== Mus musculus Cd3g – T-cell surface glycoprotein CD3 gamma chain ==

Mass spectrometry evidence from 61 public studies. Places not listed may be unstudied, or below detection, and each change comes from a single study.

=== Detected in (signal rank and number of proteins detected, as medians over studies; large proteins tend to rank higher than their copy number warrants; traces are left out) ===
  γδT17 cells; #290 of 6100 (1 study)
  activated T cells; #690 of 2300 (1 study)
  CD4+ T cells; #1300 of 6600 (8 studies, middle half 950 to 1400)
  thymus; #1400 of 7800 (3 studies, 1300 to 1700)
  T cells; #1200 of 5100 (4 studies, 1100 to 1300)
  cytotoxic T cells; #1500 of 6600 (5 studies, 950 to 1700)
  splenic CD4+ T cells; #770 of 1700 (1 study)
  CD8+ T cells; #1700 of 6500 (14 studies, middle half 1200 to 2800)
  naive CD4+ T cells; #1200 of 3500 (4 studies, 830 to 2100)
  spleen T cells; #1400 of 3300 (1 study)
  activated splenocytes; #1800 of 5000 (1 study)
  lymph node T cells; #2400 of 7000 (1 study)
  naive CD8+ T cells; #2000 of 4700 (2 studies, 1200 to 2900)
  T-cell blasts; #2100 of 4100 (1 study)
  Th2 cells; #3100 of 7200 (2 studies, 2200 to 4100)
  spleen; #3800 of 8200 (6 studies, 2400 to 5000)
  Th17 cells; #2900 of 4600 (2 studies, 2100 to 3700)

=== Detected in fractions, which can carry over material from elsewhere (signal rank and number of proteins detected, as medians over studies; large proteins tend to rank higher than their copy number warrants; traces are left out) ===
  T cells, extracellular vesicles; #39 of 620 (1 study)
  T-cell blasts, T-cell immunological synaptosomes; #140 of 3300 (1 study)
  cytotoxic T cells, extracellular vesicles; #120 of 1100 (2 studies, 57 to 180)
  T-cell blasts, exosomes; #270 of 3100 (1 study)
  induced regulatory T cells, cell surface; #240 of 2400 (1 study)

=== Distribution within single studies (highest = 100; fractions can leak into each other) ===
  thymus 100, spleen 27

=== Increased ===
  imiquimod with vehicle gel vs vehicle gel only — back skin of adult mice — 1.6x (n=6)
  4 weeks vs 1 week of age — spleen of C57BL/6J mice — 4.6x (n=10)

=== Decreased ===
  FOXK1 overexpression vs empty vector, both activated with CD3/CD28 for 48 h — primary CD4+ T cells from mice transduced with a Foxk1 vector vs primary CD4+ T cells from mice transduced with an empty vector — 1.6x (n=4)
  CD3/CD28 activation for 48 h vs non-stimulated, empty vector — primary CD4+ T cells from mice transduced with an empty vector — 1.6x (n=4)
  CD3/CD28 stimulation for 48 h vs not stimulated, Foxk1 knockout — CD8+ T cells from wild-type mice — 3.1x (n=4)
  Usp30 knockout vs wild type, both restimulated with anti-CD3 for 4.5 h — in vitro activated cytotoxic T lymphocytes from mouse, maintained in IL-2 — 1.5x (n=4)
  Usp30 knockout vs wild type, both restimulated with anti-CD3 for 4.5 h plus cycloheximide — in vitro activated cytotoxic T lymphocytes from mouse, maintained in IL-2 — 1.6x (n=4)
  24 h activation with anti-CD3/CD28 vs resting, young mice — naive CD4+ T cells purified from spleens of mice — 2.6x (n=3)
  cold (5 °C) vs thermoneutral (30 °C), 3 weeks — subcutaneous white adipose tissue of male C57BL/6J mice — 1.8x (n=5)

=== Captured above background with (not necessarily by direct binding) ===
  CD3ζ-OST pull-down vs untagged control, unstimulated — Strep-Tactin pull-downs from short-term expanded OT-I CD8+ T cells of mice — 400x (n=3)
  CD3ζ-OST pull-down vs untagged control, both stimulated with N4 for 30 s — Strep-Tactin pull-downs from short-term expanded OT-I CD8+ T cells of mice — 780x (n=3)
  CD3ζ-OST pull-down vs untagged control, both stimulated with N4 for 300 s — Strep-Tactin pull-downs from short-term expanded OT-I CD8+ T cells of mice — 600x (n=3)
  CD3ζ-OST pull-down vs untagged control, both stimulated with T4 for 30 s — Strep-Tactin pull-downs from short-term expanded OT-I CD8+ T cells of mice — 330x (n=3); this study has 3 more such comparisons

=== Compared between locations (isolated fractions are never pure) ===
  TIS vs parental cell lysate — Mus musculus T-cell blasts — 110x higher (n=3)
  exosomes vs parental cell lysate — Mus musculus T-cell blasts — 57x higher (n=3)
  TIS vs parental cell lysate — Mus musculus T-cell blasts — 71x higher (n=3)
  exosomes vs parental cell lysate — Mus musculus T-cell blasts — 25x higher (n=3)
  thymus vs spleen — Mus musculus — 3.3x higher (n=3)